Title: Homo sapiens TBC1D7 TBC1 domain family member 7 [Q9P0N9]

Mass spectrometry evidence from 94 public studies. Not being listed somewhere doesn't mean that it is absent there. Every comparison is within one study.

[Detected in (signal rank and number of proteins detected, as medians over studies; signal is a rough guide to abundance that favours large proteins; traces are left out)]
MEL202 R625G-DEG cells: rank 1700 of 7900 (1 study)
melanoma cells: rank 2300 of 7400 (1 study)
blastocyst: rank 2400 of 5800 (1 study)
SK-MEL-239 cells: rank 2200 of 4700 (1 study)
iPSC-derived cortical neurons: rank 2500 of 4600 (1 study)
HFFF-TERT fibroblasts (Homo sapiens with human cytomegalovirus): rank 3100 of 7300 (1 study)
temporal cortex: rank 2900 of 5300 (1 study)
sperm: rank 3400 of 6800 (2 studies, 3300 to 3400)
SK-MEL-28 cells: rank 4200 of 11000 (1 study)
LNCaP cells: rank 3600 of 7800 (2 studies, 1400 to 5800)
osteoblasts: rank 3500 of 7100 (1 study)
osteosarcoma cells: rank 3600 of 7100 (1 study)
prefrontal cortex: rank 4000 of 8500 (1 study)
K029A cells: rank 3600 of 6600 (1 study)
2-cell embryo: rank 3500 of 6100 (1 study)
bone marrow mesenchymal stem cells: rank 3800 of 7100 (1 study)
HFFF-TERT fibroblasts (Homo sapiens with Human betaherpesvirus 5): rank 4000 of 7800 (1 study)
cardiac organoids: rank 3700 of 6600 (1 study)
giant cell tumor of bone cells: rank 3900 of 7000 (1 study)
embryoid bodies: rank 4600 of 9500 (1 study)
white matter: rank 3900 of 6900 (1 study)
cerebral organoids: rank 4100 of 7500 (3 studies, 4000 to 4900)
U2OS cells: rank 3900 of 6700 (1 study)
iPSC-derived neurons: rank 4400 of 8200 (2 studies, 3400 to 5400)
mesangial cells: rank 4000 of 6800 (1 study)
Jurkat cells: rank 4400 of 8100 (4 studies, 1600 to 6200)
iPSC-derived macrophages: rank 4900 of 9100 (1 study)
differentiated neural progenitor cells: rank 3900 of 5900 (1 study)
Hs 578T cells: rank 3800 of 5500 (1 study)
HEK293T cells: rank 4700 of 8300 (4 studies, 1400 to 5100)
glioma stem cells: rank 4400 of 7000 (1 study)
fibroblasts: rank 4300 of 6800 (1 study)
renal proximal tubular epithelial cells (Homo sapiens with BK polyomavirus): rank 4200 of 6400 (1 study)
MCF7 cells: rank 4300 of 6600 (1 study)
NALM-6 cells: rank 4800 of 8100 (1 study)
retinal pigment epithelium: rank 4500 of 7100 (1 study)
induced neurons: rank 4800 of 8000 (2 studies, 4100 to 5500)
iPSC-derived dopaminergic neurons: rank 5000 of 8800 (1 study)
DAOY cells: rank 4600 of 7000 (1 study)
iPSC-derived neural cells: rank 5000 of 8300 (1 study)
TIG-3 cells: rank 4500 of 6700 (1 study)
HMC3 cells: rank 5000 of 8200 (1 study)
induced pluripotent stem cells: rank 5200 of 8800 (4 studies, 4800 to 6300)
LM2 cells: rank 4800 of 7400 (1 study)
foreskin fibroblasts: rank 5300 of 9000 (1 study)
Huh7 cells: rank 5500 of 9800 (3 studies, 4600 to 5700)
K562 cells: rank 5100 of 8200 (3 studies, 540 to 5800)
Caco-2 cells: rank 4800 of 7400 (1 study)
urothelial cells: rank 4900 of 7500 (1 study)
cholangiocytes: rank 5000 of 7500 (1 study)
NCI-H660 cells: rank 5600 of 9500 (1 study)
Caco-2 cells (Homo sapiens with Severe acute respiratory syndrome coronavirus 2): rank 5000 of 7400 (1 study)
SH-SY5Y cells: rank 5600 of 9400 (2 studies, 5000 to 6200)
embryonic stem cells: rank 5600 of 9300 (2 studies, 4900 to 6200)
urothelial cells (Homo sapiens with BK polyomavirus): rank 5100 of 7500 (1 study)
iPSC-derived neuronal cells: rank 5100 of 7600 (1 study)
medulloblastoma: rank 5300 of 8200 (1 study)
medulloblastoma tumor: rank 5400 of 8300 (1 study)
MM.1S cells: rank 5200 of 7600 (2 studies, 4700 to 5800)
renal proximal tubular epithelial cells: rank 5200 of 7500 (1 study)
iPSC-derived cardiomyocytes: rank 6400 of 11000 (1 study)
lentoid bodies: rank 5700 of 8700 (1 study)
PC-3 cells: rank 5900 of 9000 (1 study)
Merkel cell carcinoma xenograft tumor (Homo sapiens with Mus musculus): rank 6400 of 11000 (1 study)
HEK293 cells: rank 5900 of 9000 (6 studies, 3900 to 6400)
MDA-MB-468 cells: rank 6500 of 11000 (1 study)
HCT116 cells: rank 5900 of 8700 (3 studies, 4500 to 7500)
trophectoderm-like cells: rank 5900 of 8600 (1 study)
1321N1 cells: rank 6600 of 11000 (1 study)
D283 Med cells: rank 6300 of 9600 (1 study)
T-REx-293 cells: rank 6200 of 8900 (1 study)

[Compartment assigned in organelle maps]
cytosol, including cytoskeleton: HCC827 cells, MCF7 cells
nucleus (UniProt gives lysosome and cytoplasmic vesicle): U2OS cells

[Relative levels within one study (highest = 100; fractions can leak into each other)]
skin cancer cell lines 100, soft tissue cancer cell lines 62, kidney cancer cell lines 56, breast cancer cell lines 56, down to bone cancer cell lines 45
SH-4 cells 100, SK-MEL-3 cells 55, SK-MEL-1 cells 40, G-361 cells 32, down to RPMI-7951 cells 7
SUP-B15 cells 100, NALM-16 cells 88, A3 cells 83, Jurkat cells 79, down to LC4-1 cells 33

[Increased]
ITM2B knockdown vs control — migrasomes purified from human 786-O renal carcinoma cells — 1.5× (n=3)
covalent PIN1 inhibitor CL71 vs DMSO — cultured human cells — 1.3× (n=2)
14 days of differentiation (PBS) vs undifferentiated — human neural stem cells differentiated in culture for 14 days vs human neural stem cells in culture — 1.8× (n=3)
5 µM FRB44 vs untreated — patient-derived GNS166 glioma stem cells cultured as adherent neural stem cell cultures — 2.1× (n=4)
5 µM FRB56 vs untreated — patient-derived GNS166 glioma stem cells cultured as adherent neural stem cell cultures — 2.5× (n=4)
iPSC 201B7 vs parental dermal fibroblasts — human induced pluripotent stem cells 201B7 vs human dermal fibroblasts HDF1388 in culture — 2× (n=3)
pro-fibrotic conditions (no bFGF, higher seeding density) vs control (bFGF) — decellularized extracellular matrix deposited by iPSC-derived cardiac fibroblasts — 2.5× (n=3)
day 60 vs day 5 of maturation, wild type — human iPSC-derived cardiomyocytes — quantified only in WT day 60 flat (n=3)
day 21 of neuronal differentiation vs undifferentiated iPSCs — human KOLF2.1J iPSCs differentiated into neurons in culture — 1.5× (n=5)
day 18 vs day 0 of neuronal induction, 3D culture — human ReNcell neural stem cells differentiated into neurons — 1.5× (n=2)
10 µM TBBPS vs DMSO (8 days) — in vitro differentiated human SGBS adipocytes — 1.6× (n=4)
differentiation for 10 days vs undifferentiated, wild type — human SH-SY5Y neuroblastoma cells — 1.7× (n=3)
prostratin vs untreated — human U1 promonocytic cells latently infected with HIV-1 — 1.3× (n=3)
prostratin vs untreated — human U937 promonocytic cells — 1.4× (n=3)

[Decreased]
chronic heat stress 39 °C for 1 day vs 37 °C, Hsp90β knockout — human HEK293T cells — 2× (n=3)
day 1 vs day 0 of neuronal differentiation — H9 human embryonic stem cells differentiating into induced neurons by NGN2 induction — 1.3× (n=2)
day 7 of differentiation vs day 0 iPSCs — human Ff-I01 iPSCs differentiated into hepatocyte-like cells in 2D culture — 1.7× (n=3)
day 11 of differentiation vs day 0 iPSCs — human Ff-I01 iPSCs differentiated into hepatocyte-like cells in 2D culture — 1.8× (n=3)
day 13 of differentiation vs day 0 iPSCs — human Ff-I01 iPSCs differentiated into hepatocyte-like cells in 2D culture — 2× (n=3)
chronic BRAF-inhibitor resistant vs parental, both DMSO-treated — human K029A melanoma cells — 4.7× (n=3)
MALAT1 knockdown vs negative control — human LM3 hepatocellular carcinoma cells — quantified only in control (n=3)
compound T (48 h) vs DMSO — human LNCaP cells — 1.9× (n=3)
tamoxifen-resistant (TAMR) vs parental, both serum-starved and unstimulated — human MCF7 breast cancer cells — quantified only in parental 0 min (n=3)
doxycycline-induced CDS2 knockout vs DMSO vehicle — human OMM2.5 uveal melanoma cells expressing Cas9 with a doxycycline-inducible CDS2 sgRNA — 1.9× (n=3)
PRLX-93936 (500 nM, 10 h) vs DMSO — human PANC-1 pancreatic cancer cells — 1.9× (n=3)
5 uM brequinar (24 h) vs DMSO — human PaTu-8988T pancreatic cancer cells — 1.4× (n=3)

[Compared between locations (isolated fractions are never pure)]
nucleus vs cytosol, resting cells — Homo sapiens CD4+ T cells — 5.4× lower (n=3)
membrane/organelle fraction vs cytosol, resting cells — Homo sapiens CD4+ T cells — 3.2× lower (n=3)